Cancer-associated versus matched normal stroma in canine simple mammary carcinoma, microdissected from fixed tissue

Stroma around the tumour cells and normal mammary stroma from the same dog were isolated by laser-capture microdissection from formalin-fixed, paraffin-embedded specimens of spontaneous simple mammary carcinoma. Both were then compared by label-free mass spectrometry. Cancer-associated stroma is reprogrammed by the tumour: its fibroblasts become activated, contractile and matrix-remodelling, and the dog disease is used as a model of human breast cancer.

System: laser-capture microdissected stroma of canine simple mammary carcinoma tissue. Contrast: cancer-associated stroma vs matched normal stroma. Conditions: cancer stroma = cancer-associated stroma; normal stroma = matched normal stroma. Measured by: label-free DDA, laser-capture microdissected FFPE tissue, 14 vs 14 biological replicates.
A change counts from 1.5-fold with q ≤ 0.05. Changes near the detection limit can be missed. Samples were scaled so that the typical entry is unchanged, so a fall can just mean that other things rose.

Of 228 proteins tested, 14 were higher and 27 lower in “cancer stroma” than in “normal stroma”.

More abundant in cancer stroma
gene_name	name	fold	replicates_agreeing
COL12A1	Collagen type XII alpha 1 chain	58×	13/13
THBS1	Thrombospondin 1	12×	11/11
FN1	Fibronectin	7.3×	12/14
TAGLN	Transgelin	5.2×	13/14
BGN	Biglycan	4.8×	10/11
POSTN	Periostin	3.9×	11/11
FLNA	Filamin A	3.6×	13/14
MYH9	Myosin-9	2.7×	10/12
ACTN1	Actinin alpha 1	2.4×	11/13
CAPG	Capping actin protein, gelsolin like	2.1×	12/12
FTL	Ferritin light chain	2×	12/14
CSRP1	Cysteine and glycine rich protein 1	1.8×	9/10
ACTB	Actin, cytoplasmic 1	1.7×	14/14
PDIA6	Uncharacterized protein	1.6×	10/12

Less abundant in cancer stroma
gene	protein	fold	replicates_agreeing
COL1A2	Collagen alpha-2(I) chain	8.2×	13/14
COL1A1	Collagen alpha-1(I) chain	6.6×	13/14
OGN	Osteoglycin	6.5×	14/14
DCN	Decorin	6.1×	9/10
HBB	Hemoglobin subunit beta	4.3×	14/14
OLFML1	Olfactomedin like 1	4×	5/5
HBA	Hemoglobin subunit alpha	3.7×	14/14
TNXB	Tenascin XB	3.4×	4/4
FETUB	Fetuin B	3×	7/8
F13A1	Coagulation factor XIII A chain	2.9×	6/6
LUM	Lumican	2.7×	12/14
APOA4	Apolipoprotein A-IV	2.7×	7/9
COL5A1	Collagen type V alpha 1 chain	2.6×	5/6
ASPN	Asporin	2.6×	13/13
FABP4	Uncharacterized protein	2.5×	5/5
F2	Coagulation factor II, thrombin	2.4×	4/4
TUBB2A	Tubulin beta chain	2.4×	5/6
LOC481722	Uncharacterized protein	2.2×	10/10
LOC608238	Uncharacterized protein	2.2×	13/14
A1BG	Alpha-1-B glycoprotein	2.2×	11/13
SERPINC1	Serpin family C member 1	2×	12/14
HP	Haptoglobin	1.9×	11/13
AGT	Angiotensinogen	1.8×	8/8
GC	GC, vitamin D binding protein	1.8×	12/13
LOC477072	Uncharacterized protein	1.7×	13/14
DPYSL2	Dihydropyrimidinase like 2	1.7×	12/14
IGHM	Immunoglobulin heavy constant mu	1.6×	11/14

Proteins typical of activated, myofibroblast-like stroma are higher in the cancer stroma, including collagen XII, fibronectin, periostin, thrombospondin 1, biglycan, transgelin and filamin A. Type I collagen and the proteoglycans decorin, lumican, osteoglycin and asporin are lower, in keeping with remodelling of the mature fibrous matrix. Haemoglobin, several plasma proteins and the adipocyte protein FABP4 are also lower, which probably reflects more blood and fat in the normal stroma rather than a change within the fibroblasts themselves.